Rhomboid-like protease (PF3D7_1114100.1), Plasmodium falciparum

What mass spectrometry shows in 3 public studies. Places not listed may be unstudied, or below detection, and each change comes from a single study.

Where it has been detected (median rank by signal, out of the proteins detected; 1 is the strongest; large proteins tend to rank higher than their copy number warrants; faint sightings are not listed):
* cultured cells [#1300 of 4200 (1 study)]
* asexual blood stage (Plasmodium falciparum with Homo sapiens) [#1800 of 5900 (1 study)]

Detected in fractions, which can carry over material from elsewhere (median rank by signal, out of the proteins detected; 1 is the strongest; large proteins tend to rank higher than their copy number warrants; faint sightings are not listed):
* gametocytes, 35-45% sucrose fraction [#250 of 1700 (1 study)]
* gametocytes, 45-60% sucrose fraction [#340 of 1700 (1 study)]
* gametocytes, 25-35% sucrose fraction [#380 of 1600 (1 study)]